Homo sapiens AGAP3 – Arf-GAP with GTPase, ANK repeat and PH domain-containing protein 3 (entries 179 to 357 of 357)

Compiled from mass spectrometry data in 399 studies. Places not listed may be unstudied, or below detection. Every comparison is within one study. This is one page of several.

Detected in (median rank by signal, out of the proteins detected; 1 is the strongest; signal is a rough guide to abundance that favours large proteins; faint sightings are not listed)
- KM12SM cells | no. 4200 of 6700 (1 study)
- MCF10A cells | no. 4400 of 7300 (4 studies, 3100 to 4700)
- AML cells | no. 4000 of 6200 (2 studies, 3500 to 4500)
- jejunal mucosa | no. 4100 of 6400 (1 study)
- colorectal cancer organoids | no. 4100 of 6400 (1 study)
- glioblastoma cells | no. 4400 of 7200 (3 studies, 3300 to 5800)
- HT-1080 cells | no. 4800 of 8500 (2 studies, 4400 to 5100)
- brain endothelial cells | no. 4800 of 8500 (1 study)
- D283 Med cells | no. 5100 of 9600 (1 study)
- breast tumor | no. 4300 of 6700 (1 study)
- HFFF-TERT fibroblasts (Homo sapiens with Human betaherpesvirus 5) | no. 4100 of 6200 (1 study)
- U937 cells | no. 4200 of 6400 (3 studies, 2500 to 4400)
- endothelial colony forming cells | no. 4800 of 8300 (1 study)
- sperm | no. 4300 of 6800 (2 studies, 3000 to 5700)
- U1 cells (Homo sapiens with Human immunodeficiency virus 1) | no. 4200 of 6400 (1 study)
- lung endothelial cells | no. 4900 of 8500 (1 study)
- cardiac endothelial cells | no. 4900 of 8400 (1 study)
- A-498 cells | no. 4600 of 7400 (1 study)
- synovial membrane | no. 4400 of 7000 (1 study)
- GAMG cells | no. 4400 of 7000 (2 studies, 4300 to 4600)
- iPSC-derived endothelial cells | no. 4400 of 6700 (1 study)
- LM2 cells | no. 4500 of 7100 (1 study)
- H441 cells | no. 4700 of 7700 (2 studies, 4300 to 5100)
- HepG2 cells | no. 4700 of 7700 (5 studies, 2300 to 5400)
- THP-1 cells | no. 4200 of 6300 (2 studies, 4200 to 4300)
- A549 cells | no. 4800 of 8000 (7 studies, 2600 to 5800)
- patient-derived tumoroids | no. 4400 of 6600 (1 study)
- induced pluripotent stem cells | no. 4800 of 7900 (4 studies, 3800 to 5100)
- liver endothelial cells | no. 4900 of 8400 (1 study)
- SU.86.86 cells | no. 4800 of 7900 (1 study)
- kidney | no. 4300 of 6400 (1 study)
- MIA PaCa-2 cells | no. 4800 of 7800 (2 studies, 4700 to 4800)
- Huh7 cells | no. 5500 of 10000 (2 studies, 5000 to 6000)
- THP-1 macrophages (Homo sapiens with Vaccinia virus) | no. 4600 of 7200 (1 study)
- blood outgrowth endothelial cells | no. 5000 of 8300 (1 study)
- HAP1 cells | no. 4600 of 7200 (5 studies, 4200 to 5200)
- JJN-3 cells | no. 5000 of 8400 (1 study)
- kidney tubular epithelial cells | no. 5200 of 9200 (1 study)
- BT-549 cells | no. 4700 of 7200 (2 studies, 4500 to 4800)
- Flp-In 293 cells | no. 4800 of 7700 (1 study)
- KYSE-270 cells | no. 5000 of 8300 (1 study)
- MEG-01 cells | no. 4700 of 7400 (1 study)
- NCI-H1975 cells | no. 4900 of 7900 (1 study)
- TIG-3 cells | no. 4500 of 6700 (1 study)
- Jurkat cells | no. 4800 of 7500 (3 studies, 4400 to 6100)
- DLD-1 cells | no. 5400 of 9300 (2 studies, 4900 to 5800)
- kidney endothelial cells | no. 5200 of 8500 (1 study)
- AsPC-1 cells | no. 4600 of 6700 (1 study)
- foreskin fibroblasts | no. 4800 of 7200 (1 study)
- hippocampal graft (Homo sapiens with Mus musculus) | no. 4900 of 7600 (1 study)
- SK-MEL-147 cells | no. 5100 of 8000 (1 study)
- NCI-H929 cells | no. 5300 of 8500 (1 study)
- thoracic aorta | no. 4700 of 6800 (1 study)
- placenta barrier model | no. 4800 of 7000 (1 study)
- MFM223 and MDA-MB-231 cells | no. 4800 of 6900 (1 study)
- OV81.2 cells | no. 4900 of 7200 (1 study)
- colon organoids | no. 5100 of 7500 (1 study)
- colorectal tumor | no. 5900 of 10000 (1 study)
- BLM cells | no. 5200 of 7700 (1 study)
- PSN1 cells | no. 5600 of 8900 (1 study)
- MM.1S cells | no. 5400 of 8300 (1 study)
- A431 cells | no. 5400 of 8000 (2 studies, 5300 to 5400)
- NALM-6 cells | no. 5500 of 8100 (1 study)
- A549 cells (Homo sapiens with Influenza A virus) | no. 5700 of 8800 (2 studies, 5400 to 6000)
- NCI-H660 cells | no. 5900 of 9500 (1 study)
- OPM-2 cells | no. 5600 of 8100 (1 study)
- NCI-H2030 cells | no. 5500 of 7900 (1 study)
- MDA-MB-468 cells | no. 6600 of 11000 (1 study)
- SNU-C5 cells (Homo sapiens with Escherichia coli) | no. 6200 of 9100 (1 study)

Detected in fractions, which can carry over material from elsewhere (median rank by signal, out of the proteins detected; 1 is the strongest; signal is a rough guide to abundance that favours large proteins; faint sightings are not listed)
- cerebral cortex, insoluble fraction | no. 100 of 1200 (1 study)
- angular gyrus, sarkosyl-insoluble fraction | no. 1000 of 7500 (1 study)
- cerebral cortex, synaptoneurosomes | no. 1300 of 5400 (1 study)

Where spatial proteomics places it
- cytosol | SGBS preadipocytes
- nucleus (UniProt gives cytoplasm) | CFBE41o- cells

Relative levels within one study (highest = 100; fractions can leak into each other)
- biliary tract cancer cell lines 100, skin cancer cell lines 94, central nervous system cancer cell lines 70, prostate cancer cell lines 68, down to haematopoietic and lymphoid cancer cell lines 37
- HCC1569 cells 100, MCF7 cells 59, HCC70 cells 49, BT-549 cells 47, down to HCC1937 cells 35
- MDA-MB-231 cells 100, HCC2157 cells 98, BT-549 cells 63, MDA-MB-453 cells 63, down to HCC1937 cells 42
- embryoid bodies 100, foreskin fibroblasts 49, induced pluripotent stem cells 38
- HT-29 cells 100, RKO cells 95, induced pluripotent stem cells 26
- G-361 cells 100, SH-4 cells 81, SK-MEL-3 cells 76, SK-MEL-1 cells 76, down to RPMI-7951 cells 18
- 697 cells 100, SUP-B15 cells 90, HAL-01 cells 88, CCRF-SB cells 74, down to SEM cells 18
- COR-L24 cells 100, TT cells 21, SU.86.86 cells 15, KYSE-270 cells 14
- K562 cells 100, SK-MEL-2 cells 79, MCF7 cells 57, NCI-H1975 cells 48, down to LPS141 cells 19
- K562 cells 100, MOLM-16 cells 74, NOMO-1 cells 19

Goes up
- human 22Rv1 prostate cancer cells vs human RWPE-1 benign prostate epithelial cells; 22Rv1 prostate cancer cells vs benign RWPE-1 cells, both in MEM: 5.5× (n=3)
- human cerebral organoids derived from stem cells; day 70 vs day 0 of differentiation: 1.9× (n=4)
- human cerebral organoids derived from stem cells; day 120 vs day 0 of differentiation: 2× (n=4)
- 10-week cortical organoids differentiated from human induced pluripotent stem cells vs human induced pluripotent stem cells (UCLiOO017-A-1 line); cortical organoids (IDMA medium) vs undifferentiated iPSCs: 18× (n=3)
- 10-week cortical organoids differentiated from human induced pluripotent stem cells vs human induced pluripotent stem cells (UCLiOO017-A-1 line); cortical organoids (BrainPhys medium) vs undifferentiated iPSCs: 9.5× (n=3)
- human neural stem cells differentiated in culture for 14 days vs human neural stem cells in culture; 14 days of differentiation (PBS) vs undifferentiated: 3.2× (n=3)
- embryoid bodies differentiated from human hi12 iPSCs vs human hi12 induced pluripotent stem cells; embryoid bodies vs iPSCs: 2.5× (n=3)
- embryoid bodies differentiated from human HS980 embryonic stem cells vs human HS980 embryonic stem cells; embryoid body differentiation vs undifferentiated stem cells: 1.4× (n=3)
- human hiPSC-derived Ngn2-induced neurons vs human hiPSCs; Ngn2-induced neurons (18 days) vs hiPSCs: 23× (n=2)
- H9 human embryonic stem cells differentiating into induced neurons by NGN2 induction; day 1 vs day 0 of neuronal differentiation: 1.7× (n=2)
- H9 human embryonic stem cells differentiating into induced neurons by NGN2 induction; day 2 vs day 0 of neuronal differentiation: 2.8× (n=2)
- H9 human embryonic stem cells differentiating into induced neurons by NGN2 induction; day 4 vs day 0 of neuronal differentiation: 2.7× (n=2)
- H9 human embryonic stem cells differentiating into induced neurons by NGN2 induction; day 6 vs day 0 of neuronal differentiation: 3.4× (n=2); this study has 3 more such comparisons
- human iPSC-derived NGN2-induced glial-free excitatory neurons (igNeurons) differentiated from iPSCs; 9 days of differentiation vs undifferentiated iPSCs: 6.3× (n=3)
- human iPSC-derived NGN2-induced glial-free excitatory neurons (igNeurons) differentiated from iPSCs; day 40 neurons vs undifferentiated iPSCs: 6× (n=3)
- human iPSC-derived cells carrying doxycycline-inducible NGN2, cultured feeder-free; day 7 of neuronal induction vs undifferentiated iPSCs: 6.6× (n=3)
- human iPSC-derived cells carrying doxycycline-inducible NGN2, cultured feeder-free; day 14 of neuronal induction vs undifferentiated iPSCs: 6.6× (n=3)
- human iPSC-derived endothelial cells vs human induced pluripotent stem cells; iPSC-derived endothelial cells (day 21) vs undifferentiated iPSCs: 3.6× (n=3)
- human NGN3-inducible iPSC-derived neurons (NGN3m line) differentiated in culture; day 5 vs day 3 of doxycycline-induced NGN3 differentiation: 1.6× (n=3)
- immortalized human KM155C25 skeletal muscle satellite cells; differentiation day 3 (72 h) vs proliferating myoblasts (day -1): 1.6× (n=3)
- immortalized human KM155C25 skeletal muscle satellite cells; differentiation day 4 (96 h) vs proliferating myoblasts (day -1): 1.6× (n=3)
- human LNCaP prostate cancer cells vs human RWPE-1 benign prostate epithelial cells; LNCaP prostate cancer cells vs benign RWPE-1 cells, both in MEM: 2.9× (n=3)
- human LUHMES cells differentiated towards neurons in culture; day 15 of differentiation vs day 0, wild type: 2.3× (n=3)
- human MCF-7 breast cancer cells FACS-sorted from 3D spheroids; co-culture with neural progenitor cells vs spheroids alone: 1.6× (n=4)
- human MDA-MB-231 breast cancer cells; palbociclib (7 days) vs DMSO, in serum-containing medium: 1.6× (n=2)
- human MDA-MB-231 breast cancer cells; palbociclib (7 days) vs DMSO, serum-free medium for the last 24 h: 1.5× (n=3)
- human MHH-ES-1 Ewing sarcoma cells with doxycycline-inducible EWSR1-FLI1 shRNA; doxycycline-induced EWSR1-FLI1 knockdown vs untreated: 1.5× (n=3)
- monocyte-derived myeloid cells from healthy human blood donors; CAF-induced MDSC vs immature dendritic cells: 1.6× (n=3)
- human OCI-Ly18 diffuse large B cell lymphoma cells; DOT1L inhibitor plus EZH2 inhibitor vs DMSO: 2.6× (n=4)
- human PC3 prostate cancer cells vs human RWPE-1 benign prostate epithelial cells; PC3 prostate cancer cells vs benign RWPE-1 cells, both in MEM: 3.3× (n=3)
- human SW620 colorectal adenocarcinoma cells vs human SW480 colorectal adenocarcinoma cells; SW620 vs SW480 cells: 1.4× (n=3)
- intact dorsal forebrain-enriched telencephalic organoids grown from human H9 embryonic stem cells; day 60 vs day 40: 1.4× (n=3)
- intact dorsal forebrain-enriched telencephalic organoids grown from human H9 embryonic stem cells; day 90 vs day 60: 1.4× (n=3)
- human naive pluripotent stem cells differentiated in 2D culture toward trophectoderm; 2% DMSO vs N2B27 medium without DMSO: 2.3×
- human WI-38 fibroblast cells; aging vs control: 1.3×

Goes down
- human 22Rv1 prostate cancer cells; PeS-9 (4 µM, 48 h) vs DMSO vehicle: 1.7× (n=3)
- cultured human cells; FBL knockdown vs scrambled control, 96 h: 1.3× (n=3)
- cultured human cells; STM METTL3 inhibitor vs DMSO: 1.4× (n=4)
- human GSC456 glioblastoma stem cells; YRDC knockdown vs control knockdown, both in high threonine medium: 1.4× (n=4)
- human HEK293 cells grown on glucose medium; Orf9b expression vs mock, in TOM70 knockdown cells: quantified only in TOM70 KD mock (n=4)
- human HFF-1 foreskin fibroblasts; HCMV infection (48 h) vs mock, in ZAP knockout cells: 1.7× (n=4)
- human induced pluripotent stem cells 201B7 vs human dermal fibroblasts HDF1388 in culture; iPSC 201B7 vs parental dermal fibroblasts: 2× (n=3)
- human K029A melanoma cells; chronic BRAF-inhibitor resistant vs parental, both DMSO-treated: 1.3× (n=3)
- NP-40-soluble proteins of human K562 cells; heat shock (1 h recovery) vs mock shock: 1.4× (n=3)
- lysosomes isolated by Lyso-IP from human K562 CRISPRi cells (total lysosomal extract); ATP6V1E1 knockdown vs non-targeting control: 1.7× (n=3)
- human LNCaP cells; compound T (48 h) vs DMSO: 1.6× (n=3)
- primary human myotubes differentiated in culture from skeletal muscle myoblasts in serum-free medium; IGF1 supplementation vs none, day 5 of differentiation: 2.1× (n=4)
- primary human myotubes differentiated in culture from skeletal muscle myoblasts in serum-free medium; IGF1 supplementation vs none, day 7 of differentiation: 2.1× (n=4)
- primary human myotubes differentiated in culture from skeletal muscle myoblasts in serum-free medium; IGF1 supplementation vs none, day 8 of differentiation: 1.8× (n=4)
- primary human myotubes differentiated in culture from skeletal muscle myoblasts in serum-free medium; IGF1 supplementation vs none, day 9 of differentiation: 2.1× (n=4); this study has 2 more such comparisons
- human PaTu-8902 pancreatic cancer cells; 500 nM brequinar (7 days) vs DMSO: 1.4× (n=3)
- human PaTu-8902 pancreatic cancer cells; 5 uM brequinar (7 days) vs DMSO: 1.6× (n=3)
- human ReNcell neural stem cells differentiated into neurons; day 18 vs day 0 of neuronal induction, 3D culture: 1.4× (n=2)
- human SUM159 breast cancer cells; MZ1-resistant vs parental: 1.8× (n=4)
- human SW620 colorectal cancer cells; oxaliplatin vs untreated, both with OGT knockdown: quantified only in siOGT (n=3)
- tissue-engineered human veins; reconditioning with whole blood vs decellularized: 1.4× (n=15)

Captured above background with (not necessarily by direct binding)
- anti-FLAG pull-downs from human HCT116 colon cancer cells; FLAG-MAPK1 pull-down vs empty vector pull-down: 20× (n=6)
- anti-IGF2BP3 or control IgG immunoprecipitates from human HCT116 cells; anti-IGF2BP3 pull-down with RNase wash vs control IgG, DMSO vehicle: 25× (n=3)
- pull-downs with recombinant AMP-Rlig1 from lysates of human HEK293 Rlig1-knockout cells vs pull-downs with beads alone from lysates of human HEK293 Rlig1-knockout cells; AMP-Rlig1 pull-down vs bead control, menadione-treated cells: 4.2× (n=3)
- anti-FLAG pull-downs from human HEK293T cells; FLAG-SCRIB pull-down vs control pull-down: quantified only in SCRIB bait (n=9)
- human 293T cells expressing APEX2 alone or APEX2-tagged ER exit site components; APEX2-SEC12 vs APEX2 alone, in TECPR2 mutant cells: 4.3× (n=4)
- human 293T cells expressing APEX2 alone or APEX2-tagged ER exit site components; APEX2-SEC13 vs APEX2 alone, in TECPR2 mutant cells: 3.7× (n=4)
- human 293T cells expressing APEX2 alone or APEX2-tagged ER exit site components; APEX2-SEC16A vs APEX2 alone, in TECPR2 mutant cells: 5× (n=4)
- human 293T cells expressing APEX2 alone or APEX2-tagged ER exit site components; APEX2-SEC23A vs APEX2 alone, in TECPR2 mutant cells: 2.4× (n=4); this study has 3 more such comparisons
- anti-FLAG pull-downs from human HEK293T cells; NUDT5-3xFlag pull-down vs untagged control pull-down: 2.3× (n=3, technical repeats)
- anti-FLAG pull-downs from human HKE3 colon cancer cells; FLAG-MAPK1 pull-down vs empty vector pull-down: 9.9× (n=6)
- streptavidin pull-downs from human SH-SY5Y cells stably expressing myc-APEX2-CCNF; APEX2-CCNF biotinylation with biotin-phenol vs without biotin-phenol: 5.1× (n=3)

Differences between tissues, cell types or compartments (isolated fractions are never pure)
- Homo sapiens A549 cells; late vs early endosomes, infected without amphotericin B: 1.6× lower (n=3)
- Homo sapiens CD4+ T cells; nucleus vs cytosol, resting cells: 1.3× lower (n=3)
- Homo sapiens CD4+ T cells; membrane/organelle fraction vs cytosol, resting cells: 1.9× lower (n=3)
- cortical brain tissue of healthy adult humans; isolated cerebral vessels vs bulk cortical tissue: 4.2× lower (n=4)
- microdissected layers of human developing neocortex; cortical plate vs ventricular zone: 5.2× higher (n=4, technical repeats)
- Homo sapiens; foreskin fibroblasts vs HS980 embryonic stem cells: 1.6× higher (n=3)
- Homo sapiens; immortalized HCMEC/D3 cells vs primary HBMVEC: 1.8× lower (n=3)
- Homo sapiens HEK293F cells; nuclear fraction vs cytoplasmic fraction: 1.7× lower (n=4)
- human HEK293T cells expressing cleavable epitope-tagged REEP5; microsomes vs cell lysate: 1.4× lower (n=3)
- Homo sapiens; HT-29 cells vs iPSCs: 3.8× higher (n=3)
- Homo sapiens; hiPS cells vs HEK293 cells, both carrying inducible KRAB-dCas9: 8.3× lower (n=3)
- Homo sapiens iPSC-derived cortical neurons; neurites vs somata, wild-type ZNF804A: 1.6× higher (n=5)
- human neural stem cells; nucleus vs cytosol: 1.8× lower (n=4)
- Homo sapiens; hSYN1::dTomato+ neurons vs SOX2::EGFP+ progenitors at day 40: 1.9× higher (n=3)
- Homo sapiens; hSYN1::dTomato+ neurons vs SOX2::EGFP+ progenitors at day 60: 1.9× higher (n=3)
- Homo sapiens; hSYN1::dTomato+ neurons vs SOX2::EGFP+ progenitors at day 90: 1.6× higher (n=3)
- Homo sapiens; hSYN1::dTomato+ neurons vs SOX2::EGFP+ progenitors at day 120: 1.5× higher (n=3)
- Homo sapiens; RKO cells vs iPSCs: 3.5× higher (n=3)

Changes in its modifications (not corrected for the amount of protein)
- S498 phosphorylation (Q96P47): human BT-474 cells; 10% serum (10 min) vs untreated: 2.6× lower (n=4)
- S498 phosphorylation (Q96P47): human ML-1 cells; 10% serum (10 min) vs untreated: 3.4× higher (n=4)
- S538 phosphorylation (Q96P47): human pluripotent stem cells differentiating into cerebral organoids; 4 days vs 0 min of differentiation: 1.3× higher (n=4)
- S538 phosphorylation (Q96P47): human pluripotent stem cells differentiating into cerebral organoids; 8 days vs 0 min of differentiation: 1.9× higher (n=4)
- T324 phosphorylation (Q96P47): human HaCaT cells; 10% serum (10 min) vs untreated: 21× lower (n=4)
- T324 phosphorylation (Q96P47): human HCT116 cells; Salmonella infection (30 min) vs uninfected: 4.4× lower (n=3)
- T324 phosphorylation (Q96P47): human HCT116 cells; Salmonella infection for 2 h vs 30 min: 2.6× higher (n=3)
- T324 phosphorylation (Q96P47): human ML-1 cells; 10% serum (10 min) vs untreated: 23× lower (n=4)
- T324 phosphorylation (Q96P47): human pluripotent stem cells differentiating into cerebral organoids; 8 days vs 0 min of differentiation: 1.7× higher (n=4)
- T326 phosphorylation (Q96P47): human ML-1 cells; 10% serum (10 min) vs untreated: 16× lower (n=4)